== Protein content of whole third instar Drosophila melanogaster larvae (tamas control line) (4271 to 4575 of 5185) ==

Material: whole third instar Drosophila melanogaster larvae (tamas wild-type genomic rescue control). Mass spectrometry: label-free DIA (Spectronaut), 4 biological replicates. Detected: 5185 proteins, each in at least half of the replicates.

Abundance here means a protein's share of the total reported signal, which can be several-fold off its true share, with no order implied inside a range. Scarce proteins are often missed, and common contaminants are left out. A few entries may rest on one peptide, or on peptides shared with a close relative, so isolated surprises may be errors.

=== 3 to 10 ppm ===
Eukaryotic translation initiation factor 4E transporter (4E-T); Adipokinetic hormone (Akh); Dolichyl-P-Man:Man5GlcNAc2-PP-dolichol alpha-1,3-mannosyltransferase Alg3 (Alg3); AlkB, isoform A (AlkB); Neuroendocrine convertase 2 (amon); Activity-regulated cytoskeleton associated protein 2 (Arc2); ADP-ribosylation factor-like 5 (Arl5); Protein arginine N-methyltransferase 7 (Art7); Apoptotic signal-regulating kinase 1, isoform B (Ask1); Autophagy-related 1, isoform B (Atg1); Autophagy-related 18b, isoform A (Atg18b); ATP synthase subunit beta (ATPsynbetaL); non-specific serine/threonine protein kinase (aux); Elongation of very long chain fatty acids protein (BcDNA:GH22993); LP05863p (BcDNA:LP05863); GEO07745p1 (BcDNA:RE41194); Histone deacetylase complex subunit SAP18 (Bin1).
Biogenesis of lysosome-related organelles complex 1 subunit 1 (Blos1); Bonus, isoform C (bon); Integrator complex assembly factor Brat1 (Brat1); Dual E2 ubiquitin-conjugating enzyme/E3 ubiquitin-protein ligase BIRC6 (Bruce); Bystin (bys); Cadherin-87A (Cad87A); Vacuolar protein sorting-associated protein 33A (car); Ccp84Ac (Ccp84Ac); Vacuolar fusion protein CCZ1 homolog (Ccz1); Cell division cycle 5, isoform A (Cdc5); Chorion transcription factor Cf2 (Cf2); Protein zer-1 homolog (CG12084); Uncharacterized protein (cg13227); Tetratricopeptide repeat protein 36 homolog (CG14105); Uncharacterized protein, isoform G (CG14261); FI04818p (CG15774); RRP12-like protein (CG2691).
Zinc finger TRAF-type-containing protein 1 homolog (CG32486); Non-lysosomal glucosylceramidase (CG33090); Uncharacterized protein, isoform D (CG34240); Uncharacterized protein, isoform F (CG3805); Uncharacterized protein, isoform I (CG3960); RT08037p2 (CG42822-RA); Probable Rho GTPase-activating protein CG5521 (CG5521); J domain-containing protein CG6693 (CG6693); FI02074p (CG7346); DnaJ homolog subfamily C member 25 homolog (CG7872); LMBR1 domain-containing protein 2 homolog (CG8135); Putative fatty acyl-CoA reductase CG8303 (CG8303); Polynucleotide 5'-hydroxyl-kinase NOL9 (CG8414); Carmine, isoform A (cm); Cap-specific mRNA (nucleoside-2'-O-)-methyltransferase 2 (cmtr2); Canoe, isoform I (cno); CCR4-NOT transcription complex subunit 4 (Cnot4).
Conserved oligomeric Golgi complex subunit 6 (Cog6); Conserved oligomeric Golgi complex subunit 7 (Cog7); Coenzyme Q-binding protein COQ10, mitochondrial (Coq10); Cuticular protein 65Ay (Cpr65Ay); Cuticular protein 78Cb, isoform A (Cpr78Cb); Protein crumbs (crb); Large ribosomal subunit protein mL64 (CRIF); Activator protein 4 (crp); Cleavage stimulation factor subunit 1 (CstF50); RE59221p (CT12789); RE68558p (CT7856); Cullin-5 (Cul5); Probable cytochrome P450 12d1 proximal, mitochondrial (Cyp12d1-p); Probable cytochrome P450 305a1 (Cyp305a1); Probable cytochrome P450 4ac1 (Cyp4ac1); Probable cytochrome P450 6v1 (Cyp6v1); Curly Su (cysu).
2',5'-phosphodiesterase 12 (d3635); E3 ubiquitin-protein ligase ZNRF1 (detr); Disco-interacting protein 2 (DIP2); RE59626p (Dmel\CG10005); RE64534p (Dmel\CG10208); CRAL-TRIO domain-containing protein (Dmel\CG10300); Probable ATP-dependent RNA helicase DDX23 (Dmel\CG10333); Ankyrin repeat domain-containing protein 54 (Dmel\CG10809); RE36666p (Dmel\CG1092); Aminopeptidase (Dmel\CG11951); CG8661 protein (Dmel\CG12115); glycerol kinase (Dmel\CG1271); CG12909 protein (Dmel\CG12909); Midasin (Dmel\CG13185); FI17948p1 (Dmel\CG14411); FI01427p (Dmel\CG14500); LD43047p (Dmel\CG14712).
peptidyl-tRNA hydrolase (Dmel\CG14903); Mucin-5AC (Dmel\CG15080); Uncharacterized protein (Dmel\CG15740); FI05221p (Dmel\CG15814); FI07217p (Dmel\CG16787); LD36945p (Dmel\CG16812); LD16579p (Dmel\CG17104); DnaJ homolog subfamily C member 17 (Dmel\CG17187); Cytochrome b5-related protein (Dmel\CG17928); Uncharacterized protein, isoform B (Dmel\CG18324); Uncharacterized protein, isoform D (Dmel\CG2698); Sugar phosphate phosphatase (Dmel\CG2921); Peptidase S1 domain-containing protein (Dmel\CG30091); U3 small nucleolar RNA-associated protein 15 homolog (Dmel\CG3071); LD24355p (Dmel\CG3163); Uncharacterized protein, isoform H (Dmel\CG31689); RT07682p (Dmel\CG33965).
Uncharacterized protein, isoform B (Dmel\CG34331); GPN-loop GTPase (Dmel\CG3704); EG:BACR7A4.20 protein (Dmel\CG3706); LD44179p (Dmel\CG4229); Uncharacterized protein, isoform A (Dmel\CG42306); GEO02665p1 (Dmel\CG42568); Mitochondrial nucleoid factor 1 (Dmel\CG46459); Palmitoyltransferase (Dmel\CG5196); Uncharacterized protein, isoform D (Dmel\CG5921); GH10002p (Dmel\CG6013); RE31140p (Dmel\CG6125); RRM domain-containing protein (Dmel\CG6937); Uncharacterized protein, isoform B (Dmel\CG7300); Uncharacterized protein (Dmel\CG7548); Uncharacterized protein, isoform B (Dmel\CG7685); Peptidyl-prolyl cis-trans isomerase (Dmel\CG7768); LD42916p (Dmel\CG7806).
FI02132p (Dmel\CG8249); LD33793p (Dmel\CG8379); FI01817p (Dmel\CG8563); RE67001p (Dmel\CG9171); GH19763p (Dmel\CG9427); Uncharacterized protein, isoform A (Dmel\CG9444); LD40589p (Dmel\CG9839); Palmitoyltransferase (Dnz1); Vacuolar protein sorting-associated protein 18 homolog (dor); Caspase-8 (Dredd); Caspase Dronc (Dronc); Drongo, isoform I (drongo); Transporter (DS03431.1); Dpp target protein (Dtg); Engulfment ABC transporter in the ovary, isoform B (Eato); FI16628p1 (EB-SUN); LD18126p (EG:171D11.2).
Homeobox protein extradenticle (exd); Expansion, isoform B (exp); Fas-associated death domain protein (Fadd); Pre-mRNA-splicing factor syf1 homolog (fand); F-box involved in polyQ pathogenesis, isoform B (FipoQ); Forkhead box K, isoform P (FoxK); Frazzled, isoform C (fra); Protein furry (fry); Furin-like protease 2 (Fur2); AP-3 complex subunit delta (g); MIP18 family protein galla-1 (galla-1); Carboxylic ester hydrolase (GH05741); Gigas, isoform B (gig); Glucose transporter type 1 (Glut1); CG12780 protein (GNBP-like); Protein gone early (goe); Protein gustavus (gus).
Very-long-chain (3R)-3-hydroxyacyl-CoA dehydratase (Hacd2); Hattifattener, isoform G (haf); HEAT repeat-containing protein 1 homolog (Heatr1); Methyltransferase HEMK2 (HemK2); High mobility group protein D (HmgD); High mobility group protein Z (HmgZ); Hoepel1, isoform H (hoe1); Heat shock protein 67B3 (Hsp67Bc); Huntingtin, isoform A (htt); FI05319p (IKKepsilon); LD36653p (ima); Integrator complex subunit 1 (IntS1); Inwardly rectifying potassium channel 1, isoform E (Irk1); Juvenile hormone binding protein 12 (Jhbp12); Chromosomal serine/threonine-protein kinase JIL-1 (JIL-1); Jonah 65Aii (Jon65Aii); Transcription factor kayak, isoforms D/sro (kay).
E3 ubiquitin-protein transferase MAEA (Kaz); Kismet, isoform C (kis); Kugelkern, isoform A (kuk); RNA helicase (l(2)37Cb); IP20706p (l(2)SH0542); Nucleolar protein 14 homolog (l(3)07882); folate gamma-glutamyl hydrolase (l(3)72Dr); U6 snRNA-associated Sm-like protein LSm8 (l(3)neo7); FI02109p (lincRNA.1023); EG:BACN32G11.3 protein (Lrpprc2); Protein LST8 homolog (Lst8); Myosin-7a binding protein, isoform N (M7BP); FI09619p (Mad1); Iron-sulfur cluster assembly 1 homolog, mitochondrial (MagR); Magu, isoform F (magu); Ankyrin repeat and KH domain-containing protein mask (mask); Muscleblind, isoform O (mbl).
Serine/threonine-protein kinase PAK mbt (mbt); FI03373p (Mco1); Uncharacterized protein, isoform C (mdcds_8484); Multidrug resistance protein homolog 65 (Mdr65); Mediator of RNA polymerase II transcription subunit 11 (MED11); Mediator of RNA polymerase II transcription subunit 17 (MED17); Mediator of RNA polymerase II transcription subunit 25 (MED25); Mediator of RNA polymerase II transcription subunit 30 (MED30); LD15753p (MESK4); Mitoferrin (mfrn); Mitochondrial translation initiation factor 3, isoform C (mIF3); Mitoguardin (Miga); LD07342p (mip130); LD06557p (mip40); Multiple inositol polyphosphate phosphatase 1 (Mipp2); Modifier of mdg4 (mod(mdg4)); E2 ubiquitin-conjugating enzyme (morgue).
Mitochondrial pyruvate carrier (Mpc2b); LD18447p (mRF1); mRNA-capping enzyme (mRNA-cap); Large ribosomal subunit protein uL10m (mRpL10); Large ribosomal subunit protein uL22m (mRpL22); Large ribosomal subunit protein bL35m (mRpL35); Small ribosomal subunit protein mS31 (mRpS31); Ribosome-releasing factor 2, mitochondrial (mRRF2); NADH-ubiquinone oxidoreductase chain 3 (mt:ND3); Probable G-protein coupled receptor Mth-like 14 (mthl14); Probable G-protein coupled receptor Mth-like 3 (mthl3); Serine/threonine-protein kinase mTor (mTor); Mushroom-body expressed, isoform G (mub); Mucin 91C, isoform B (Muc91C); NAD(+) kinase (Nadk1a); CTTNBP2 N-terminal-like protein (Naus); GH14155p (Nepl14).
Neprilysin-like 4 (Nepl4); Protein nessun dorma (nesd); 60S ribosomal export protein NMD3 (Nmd3); Large subunit GTPase 1 homolog (Ns3); Putative neutral sphingomyelinase (nSMase); Nuclear pore complex protein Nup75 (Nup75); Protein nervous wreck (nwk); ubiquitinyl hydrolase 1 (Otud6); Transient receptor potential cation channel protein painless (pain); Polypeptide N-acetylgalactosaminyltransferase 2 (Pgant2); Pi3K21B, isoform B (Pi3K21B); Uronyl 2-sulfotransferase homolog pip (pip); Serine/threonine-protein kinase N (Pkn); Serine/threonine-protein kinase polo (polo); Phosphatidylserine synthase (Pss); Tyrosine-protein phosphatase 10D (Ptp10D); protein-tyrosine-phosphatase (Ptp4E).
Quemao, isoform C (qm); Protein quick-to-court (qtc); LD26789p (Ranbp21); Raptor, isoform B (raptor); Raw, isoform A (raw); Protein MAK16 homolog (Rbm13); Rho guanine nucleotide exchange factor 2, isoform G (RhoGEF2); RILP-like protein homolog (Rilpl); Ribonucleoside-diphosphate reductase subunit M2 (RnrS); Recombination repair protein 1 (Rrp1); Ribosomal RNA-processing protein 42 (Rrp42); Mitochondrial ribonuclease P protein 1 homolog (rswl); RNA polymerase-associated protein Rtf1 (Rtf1); NAD(+) hydrolase sarm1 (Sarm); Exocyst complex component 2 (Sec5); pH-sensitive chloride channel 2 (SecCl); Splicing factor 3A subunit 2 (Sf3a2).
Solute carrier family 25 protein Shawn (Shawn); DShc protein (Shc); Protein slender lobes (sle); LD37241p (slif); LD15323p (Snx17); Spastin (spas); Survival of motor neuron-related-splicing factor 30 (Spf30); Phenoloxidase-activating factor 2 (SPH66); Phenoloxidase-activating factor 2 (SPH93); RE27547p (Spn43Ad); Serine palmitoyltransferase 1 (Spt-I); Signal recognition particle 9 kDa protein (Srp9); Protein EFR3 homolog cmp44E (stmA); AT25231p (Strip); Anoctamin (subdued); Serine/threonine-protein kinase Tao (Tao); RE61793p (Tb).
TAR DNA-binding protein 43 (TBPH); Survival of motor neuron-related-splicing factor 30 (Tdrd3); FI07663p (tex); RE15268p (tfc); FI19713p1 (Tmf); DNA topoisomerase 3-beta (Top3beta); LP01188p (Tox4); Mitochondrial thiamine pyrophosphate carrier (Tpc1); Protein TRC8 homolog (Trc8); tRNA (uracil(54)-C(5))-methyltransferase (Trmt2a); Probable trafficking protein particle complex subunit 2 (Trs20); Trafficking protein particle complex subunit 5 (Trs31); Tetraspanin (Tsp3A); LD23303p (tst); RE68367p (TwdlG); UDP-glucuronosyltransferase (Ugt35E1); UDP-glucuronosyltransferase (Ugt36D1).
Ubiquitin carboxyl-terminal hydrolase 16/45 (Usp16-45); Ubiquitin carboxyl-terminal hydrolase Usp2 (Usp2); Ubiquitin carboxyl-terminal hydrolase 30 homolog (Usp30); ubiquitinyl hydrolase 1 (Usp8); V-type proton ATPase subunit a (Vha100-3); Protein valois (vls); LD27967p (Vti1a); WASp, isoform C (WASp); TBC1 domain family member whacked (wkd); WW domain-containing oxidoreductase (Wwox); Probable dolichyl pyrophosphate Glc1Man9GlcNAc2 alpha-1,3-glucosyltransferase (xit); N-terminal kinase-like protein (yata); Vitellogenin-1 (Yp1); Protein yippee (Ype); YTH domain-containing protein 1 (Ythdc1); Zinc transporter 63C, isoform F (ZnT63C).